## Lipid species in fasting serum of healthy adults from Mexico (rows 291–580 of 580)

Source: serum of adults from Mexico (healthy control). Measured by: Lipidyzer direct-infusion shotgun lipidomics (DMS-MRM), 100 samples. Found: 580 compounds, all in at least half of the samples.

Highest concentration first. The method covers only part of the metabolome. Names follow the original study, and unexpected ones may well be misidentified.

| rank | compound | found in |
| --- | --- | --- |
| 291 | PC 18:1/18:3 | 78/100 |
| 292 | TG 14:0_32:2 | 99/100 |
| 293 | TG 22:6_36:2 | 100/100 |
| 294 | TG 16:0_30:2 | 100/100 |
| 295 | TG 18:2_38:2 | 100/100 |
| 296 | TG 15:0_36:4 | 100/100 |
| 297 | TG 20:2_36:2 | 100/100 |
| 298 | TG 12:0_34:2 | 100/100 |
| 299 | TG 14:1_36:2 | 100/100 |
| 300 | TG 22:4_34:2 | 100/100 |
| 301 | TG 16:1_33:1 | 100/100 |
| 302 | TG 16:1_30:0 | 97/100 |
| 303 | TG 16:0_33:0 | 100/100 |
| 304 | TG 18:0_36:5 | 100/100 |
| 305 | TG 18:2_28:0 | 98/100 |
| 306 | TG 20:4_34:3 | 100/100 |
| 307 | Cer 18:1;O2/22:0 | 100/100 |
| 308 | FA 24:0 | 100/100 |
| 309 | CE 22:4 | 99/100 |
| 310 | TG 20:2_32:1 | 100/100 |
| 311 | TG 20:3_32:0 | 100/100 |
| 312 | LPE 16:0 | 65/100 |
| 313 | TG 18:2_38:6 | 100/100 |
| 314 | TG 22:6_36:3 | 100/100 |
| 315 | TG 20:1_32:1 | 100/100 |
| 316 | DG 16:1_18:1 | 93/100 |
| 317 | TG 20:5_34:2 | 100/100 |
| 318 | SM 18:1;O2/26:1 | 100/100 |
| 319 | LPC 15:0 | 99/100 |
| 320 | TG 16:1_35:1 | 100/100 |
| 321 | HexCer with a 24:0 acyl chain | 100/100 |
| 322 | CE 24:1 | 81/100 |
| 323 | TG 20:2_36:3 | 100/100 |
| 324 | TG 22:6_32:1 | 100/100 |
| 325 | TG 20:0_36:3 | 100/100 |
| 326 | PC 18:0/16:1 | 85/100 |
| 327 | DG 16:0_16:0 | 77/100 |
| 328 | TG 18:1_28:1 | 100/100 |
| 329 | TG 22:5_36:2 | 100/100 |
| 330 | TG 16:1_38:4 | 100/100 |
| 331 | TG 18:2_30:2 | 100/100 |
| 332 | TG 16:1_30:1 | 99/100 |
| 333 | TG 22:6_32:0 | 100/100 |
| 334 | TG 22:5_32:1 | 100/100 |
| 335 | TG 18:0_30:0 | 100/100 |
| 336 | TG 22:5_32:0 | 100/100 |
| 337 | TG 16:1_38:5 | 100/100 |
| 338 | TG 16:1_38:3 | 100/100 |
| 339 | TG 18:0_38:4 | 100/100 |
| 340 | TG 18:3_30:0 | 99/100 |
| 341 | PC 15:0/18:1 | 75/100 |
| 342 | FA 22:4 | 100/100 |
| 343 | FA 22:2 | 100/100 |
| 344 | PC 16:0/20:1 | 71/100 |
| 345 | TG 20:3_36:1 | 100/100 |
| 346 | TG 16:0_36:6 | 100/100 |
| 347 | TG 18:0_38:6 | 100/100 |
| 348 | TG 18:2_31:1 | 100/100 |
| 349 | DG 12:0_16:0 | 63/100 |
| 350 | HexCer with a 24:1 acyl chain | 100/100 |
| 351 | TG 22:5_36:3 | 100/100 |
| 352 | TG 18:1_36:6 | 100/100 |
| 353 | TG 16:0_40:5 | 100/100 |
| 354 | TG 20:5_36:2 | 100/100 |
| 355 | TG 18:2_37:2 | 100/100 |
| 356 | TG 17:0_36:1 | 100/100 |
| 357 | TG 18:3_32:2 | 100/100 |
| 358 | TG 20:1_32:0 | 99/100 |
| 359 | TG 18:2_35:0 | 100/100 |
| 360 | CE 12:0 | 64/100 |
| 361 | TG 20:2_32:0 | 100/100 |
| 362 | TG 20:3_34:0 | 100/100 |
| 363 | TG 16:0_38:1 | 100/100 |
| 364 | HexCer 18:1;O2/16:0 | 100/100 |
| 365 | SM 18:1;O2/26:0 | 100/100 |
| 366 | TG 16:0_28:0 | 98/100 |
| 367 | PC 14:0/20:3 | 59/100 |
| 368 | TG 18:0_33:1 | 100/100 |
| 369 | TG 17:0_32:1 | 99/100 |
| 370 | HexCer with a 22:0 acyl chain | 100/100 |
| 371 | TG 18:2_32:3 | 100/100 |
| 372 | TG 20:3_34:3 | 100/100 |
| 373 | TG 14:1_36:3 | 100/100 |
| 374 | TG 17:0_34:3 | 100/100 |
| 375 | TG 20:0_32:1 | 99/100 |
| 376 | TG 20:1_34:3 | 100/100 |
| 377 | TG 22:6_34:0 | 100/100 |
| 378 | TG 20:5_36:3 | 100/100 |
| 379 | TG 16:1_38:2 | 100/100 |
| 380 | TG 16:0_31:0 | 99/100 |
| 381 | TG 16:0_28:1 | 98/100 |
| 382 | TG 20:3_36:4 | 100/100 |
| 383 | TG 18:0_35:1 | 100/100 |
| 384 | DG 18:0_18:1 | 75/100 |
| 385 | TG 20:1_36:4 | 100/100 |
| 386 | TG 22:5_34:0 | 100/100 |
| 387 | TG 18:0_30:1 | 96/100 |
| 388 | TG 18:3_33:1 | 100/100 |
| 389 | TG 12:0_36:4 | 100/100 |
| 390 | TG 16:0_35:0 | 100/100 |
| 391 | TG 20:5_36:4 | 100/100 |
| 392 | TG 14:0_36:5 | 98/100 |
| 393 | TG 18:0_36:0 | 100/100 |
| 394 | DG 16:1_18:2 | 64/100 |
| 395 | TG 18:1_37:1 | 100/100 |
| 396 | TG 22:6_34:3 | 99/100 |
| 397 | TG 20:1_36:1 | 100/100 |
| 398 | PC 18:1/20:2 | 63/100 |
| 399 | TG 14:0_35:2 | 99/100 |
| 400 | TG 16:0_39:1 | 99/100 |
| 401 | TG 15:0_36:1 | 100/100 |
| 402 | TG 16:0_37:1 | 100/100 |
| 403 | TG 16:1_33:2 | 99/100 |
| 404 | TG 15:0_34:3 | 100/100 |
| 405 | TG 16:1_35:3 | 99/100 |
| 406 | TG 20:0_32:3 | 100/100 |
| 407 | TG 18:3_30:1 | 98/100 |
| 408 | TG 20:4_32:2 | 98/100 |
| 409 | TG 16:0_37:0 | 100/100 |
| 410 | TG 14:0_30:0 | 92/100 |
| 411 | TG 20:0_32:4 | 100/100 |
| 412 | FA 18:4 | 100/100 |
| 413 | TG 20:1_34:0 | 100/100 |
| 414 | TG 14:0_38:4 | 99/100 |
| 415 | TG 18:3_35:1 | 100/100 |
| 416 | TG 18:3_38:5 | 100/100 |
| 417 | TG 20:2_34:3 | 100/100 |
| 418 | TG 18:3_36:5 | 97/100 |
| 419 | TG 14:0_38:3 | 99/100 |
| 420 | TG 18:0_38:3 | 100/100 |
| 421 | TG 22:5_34:3 | 100/100 |
| 422 | TG 18:1_37:0 | 100/100 |
| 423 | TG 22:6_36:4 | 100/100 |
| 424 | TG 16:0_40:8 | 100/100 |
| 425 | TG 16:0_31:1 | 97/100 |
| 426 | TG 17:0_32:0 | 97/100 |
| 427 | TG 20:4_36:0 | 100/100 |
| 428 | TG 18:2_28:1 | 96/100 |
| 429 | TG 16:1_36:0 | 96/100 |
| 430 | TG 18:1_40:6 | 100/100 |
| 431 | TG 16:0_36:7 | 98/100 |
| 432 | TG 18:1_38:7 | 100/100 |
| 433 | TG 18:1_26:0 | 92/100 |
| 434 | TG 20:1_32:2 | 100/100 |
| 435 | TG 14:1_32:1 | 88/100 |
| 436 | TG 20:2_34:0 | 99/100 |
| 437 | TG 22:6_36:1 | 98/100 |
| 438 | TG 18:0_38:2 | 100/100 |
| 439 | TG 22:5_30:0 | 100/100 |
| 440 | TG 15:0_32:1 | 93/100 |
| 441 | Cer 18:1;O2/16:0 | 100/100 |
| 442 | TG 14:0_33:1 | 92/100 |
| 443 | TG 14:0_35:1 | 95/100 |
| 444 | TG 18:0_34:4 | 97/100 |
| 445 | TG 16:1_38:6 | 98/100 |
| 446 | LPC 14:0 | 67/100 |
| 447 | TG 17:0_34:0 | 97/100 |
| 448 | TG 14:0_30:1 | 81/100 |
| 449 | TG 14:0_38:5 | 95/100 |
| 450 | TG 16:1_32:3 | 94/100 |
| 451 | TG 16:1_33:0 | 90/100 |
| 452 | TG 18:2_38:1 | 100/100 |
| 453 | TG 20:2_36:4 | 100/100 |
| 454 | TG 18:1_29:0 | 93/100 |
| 455 | TG 14:0_38:2 | 99/100 |
| 456 | DG 14:0_18:1 | 61/100 |
| 457 | TG 16:1_34:4 | 95/100 |
| 458 | TG 22:4_32:1 | 96/100 |
| 459 | TG 22:4_36:2 | 99/100 |
| 460 | TG 18:3_38:4 | 100/100 |
| 461 | TG 20:0_32:0 | 97/100 |
| 462 | TG 12:0_32:1 | 83/100 |
| 463 | TG 22:5_36:4 | 100/100 |
| 464 | TG 20:3_32:2 | 96/100 |
| 465 | TG 20:4_38:5 | 94/100 |
| 466 | TG 18:1_40:7 | 97/100 |
| 467 | TG 12:0_36:1 | 89/100 |
| 468 | TG 22:4_32:0 | 95/100 |
| 469 | TG 18:2_36:6 | 96/100 |
| 470 | TG 20:5_32:0 | 92/100 |
| 471 | TG 20:2_32:2 | 98/100 |
| 472 | Hex2Cer 24:1 | 88/100 |
| 473 | TG 16:0_33:3 | 95/100 |
| 474 | TG 22:5_36:1 | 99/100 |
| 475 | LPC 18:3 | 63/100 |
| 476 | TG 20:5_32:1 | 85/100 |
| 477 | TG 15:0_34:0 | 94/100 |
| 478 | TG 18:1_40:5 | 100/100 |
| 479 | TG 18:0_33:0 | 94/100 |
| 480 | TG 20:0_32:2 | 93/100 |
| 481 | TG 22:4_36:3 | 99/100 |
| 482 | TG 17:0_32:2 | 88/100 |
| 483 | TG 20:4_36:5 | 89/100 |
| 484 | TG 20:2_36:1 | 97/100 |
| 485 | TG 18:1_34:5 | 94/100 |
| 486 | TG 15:0_32:0 | 89/100 |
| 487 | TG 14:1_34:3 | 86/100 |
| 488 | TG 18:1_30:3 | 97/100 |
| 489 | TG 20:4_35:1 | 99/100 |
| 490 | TG 16:0_28:2 | 78/100 |
| 491 | TG 14:0_34:4 | 86/100 |
| 492 | TG 14:1_36:1 | 90/100 |
| 493 | TG 18:2_37:1 | 97/100 |
| 494 | TG 20:5_34:3 | 94/100 |
| 495 | TG 18:0_32:3 | 95/100 |
| 496 | TG 22:6_32:2 | 87/100 |
| 497 | TG 16:0_32:4 | 90/100 |
| 498 | TG 14:1_34:0 | 82/100 |
| 499 | TG 18:3_38:3 | 92/100 |
| 500 | TG 18:1_28:2 | 95/100 |
| 501 | TG 14:1_32:0 | 73/100 |
| 502 | TG 20:3_30:0 | 78/100 |
| 503 | TG 20:5_36:1 | 89/100 |
| 504 | LPC 20:2 | 59/100 |
| 505 | TG 20:4_33:1 | 90/100 |
| 506 | TG 12:0_34:3 | 81/100 |
| 507 | TG 18:2_33:3 | 95/100 |
| 508 | TG 20:4_38:4 | 89/100 |
| 509 | TG 22:1_32:3 | 94/100 |
| 510 | TG 16:1_30:2 | 83/100 |
| 511 | TG 22:6_30:0 | 83/100 |
| 512 | TG 16:0_30:3 | 85/100 |
| 513 | TG 20:4_30:0 | 73/100 |
| 514 | TG 12:0_32:0 | 71/100 |
| 515 | TG 22:1_32:4 | 92/100 |
| 516 | TG 18:1_39:1 | 92/100 |
| 517 | TG 14:0_36:0 | 83/100 |
| 518 | TG 18:1_34:6 | 83/100 |
| 519 | TG 18:3_33:2 | 83/100 |
| 520 | TG 16:1_31:0 | 79/100 |
| 521 | TG 18:3_36:0 | 91/100 |
| 522 | TG 12:0_24:0 | 88/100 |
| 523 | TG 20:4_38:6 | 80/100 |
| 524 | TG 22:4_34:0 | 80/100 |
| 525 | TG 18:3_33:0 | 83/100 |
| 526 | TG 22:5_32:2 | 84/100 |
| 527 | TG 18:2_26:0 | 75/100 |
| 528 | TG 18:2_37:0 | 86/100 |
| 529 | TG 18:0_31:0 | 77/100 |
| 530 | TG 16:0_26:0 | 74/100 |
| 531 | TG 18:1_32:4 | 85/100 |
| 532 | TG 18:1_40:4 | 91/100 |
| 533 | TG 16:1_28:0 | 70/100 |
| 534 | TG 18:1_40:8 | 86/100 |
| 535 | TG 18:2_40:6 | 82/100 |
| 536 | TG 22:4_34:3 | 83/100 |
| 537 | TG 18:2_38:8 | 84/100 |
| 538 | TG 20:5_34:0 | 75/100 |
| 539 | TG 14:0_33:2 | 73/100 |
| 540 | TG 18:1_38:0 | 82/100 |
| 541 | TG 15:0_32:2 | 70/100 |
| 542 | TG 12:0_34:0 | 69/100 |
| 543 | TG 18:2_29:0 | 69/100 |
| 544 | TG 14:0_38:6 | 72/100 |
| 545 | TG 16:0_40:4 | 78/100 |
| 546 | TG 22:1_30:3 | 74/100 |
| 547 | TG 20:1_30:0 | 70/100 |
| 548 | TG 18:3_31:0 | 71/100 |
| 549 | TG 20:2_30:0 | 68/100 |
| 550 | TG 14:0_32:3 | 62/100 |
| 551 | TG 18:2_40:7 | 75/100 |
| 552 | TG 18:1_26:1 | 66/100 |
| 553 | TG 18:0_30:2 | 66/100 |
| 554 | TG 18:1_29:1 | 72/100 |
| 555 | TG 18:3_38:6 | 73/100 |
| 556 | TG 20:4_38:3 | 67/100 |
| 557 | TG 17:0_30:0 | 68/100 |
| 558 | TG 18:2_34:6 | 65/100 |
| 559 | TG 16:0_29:0 | 65/100 |
| 560 | TG 22:6_33:1 | 67/100 |
| 561 | TG 18:0_28:0 | 59/100 |
| 562 | TG 16:1_36:7 | 64/100 |
| 563 | TG 16:0_26:1 | 53/100 |
| 564 | TG 18:2_40:5 | 64/100 |
| 565 | TG 16:1_40:6 | 63/100 |
| 566 | TG 16:0_34:5 | 60/100 |
| 567 | TG 16:1_31:1 | 57/100 |
| 568 | TG 14:0_33:0 | 57/100 |
| 569 | TG 12:0_26:0 | 62/100 |
| 570 | TG 14:1_32:2 | 55/100 |
| 571 | TG 16:1_28:1 | 51/100 |
| 572 | TG 12:0_32:2 | 52/100 |
| 573 | TG 18:0_38:7 | 56/100 |
| 574 | TG 22:4_30:0 | 52/100 |
| 575 | Cer 18:1;O2/20:0 | 56/100 |
| 576 | TG 16:0_29:1 | 51/100 |
| 577 | TG 20:4_34:4 | 50/100 |
| 578 | TG 22:1_30:2 | 53/100 |
| 579 | TG 20:4_38:2 | 51/100 |
| 580 | TG 18:2_39:1 | 51/100 |